# Sirt3 – NAD-dependent protein deacetylase in Rattus norvegicus

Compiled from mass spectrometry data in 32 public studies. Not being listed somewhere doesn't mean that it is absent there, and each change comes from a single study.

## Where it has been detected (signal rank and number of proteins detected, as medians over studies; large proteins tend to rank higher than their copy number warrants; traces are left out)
* heart [rank 1100 of 4400 (7 studies, 820 to 1500)]
* right ventricle [rank 1400 of 5300 (1 study)]
* heart left ventricle [rank 1200 of 3400 (3 studies, 650 to 1500)]
* left ventricle [rank 1500 of 5400 (1 study)]
* primary hepatocytes [rank 1200 of 2200 (1 study)]
* left atrium [rank 2100 of 5600 (1 study)]
* right atrium [rank 2200 of 5700 (1 study)]
* liver [rank 1900 of 3900 (6 studies, 1500 to 2500)]
* kidney [rank 2700 of 7300 (3 studies, 1900 to 3400)]
* cerebral cortex [rank 2100 of 3900 (1 study)]
* frontal cortex [rank 3100 of 6700 (1 study)]
* kidney tubules [rank 3000 of 5900 (1 study)]
* hippocampus [rank 2700 of 4800 (5 studies, 2500 to 3900)]
* atrial cardiomyocytes [rank 2800 of 4400 (1 study)]
* cerebellum molecular layer [rank 3100 of 5100 (1 study)]
* cerebellar white matter [rank 3100 of 4900 (1 study)]
* medial prefrontal cortex [rank 3000 of 4500 (1 study)]
* cardiomyocytes [rank 3500 of 5500 (1 study)]
* glomerulus [rank 3900 of 6200 (1 study)]
* INS-1E cells [rank 5600 of 10000 (1 study)]
* neurointermediate lobe of pituitary [rank 5300 of 7800 (1 study)]

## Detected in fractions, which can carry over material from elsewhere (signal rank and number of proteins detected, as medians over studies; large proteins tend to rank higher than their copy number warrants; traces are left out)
* INS-1E cells, nucleus [rank 2300 of 9300 (1 study)]

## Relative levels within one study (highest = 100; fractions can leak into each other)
* right ventricle 100, left ventricle 91, left atrium 40, right atrium 39
* kidney 100, skeletal muscle 46, testis 24
* fractions of INS-1E cells: nucleus 100, whole 18, membranes 16

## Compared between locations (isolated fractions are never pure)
* nucleus vs total lysate [Rattus norvegicus INS-1E cells]: 5.3x higher (n=3)
* left atrium vs left ventricle [heart tissue of rats]: 2.1x lower (n=3)
* right atrium vs right ventricle [heart tissue of rats]: 2.4x lower (n=3)
* testis vs kidney [Rattus norvegicus]: 4x lower (n=4)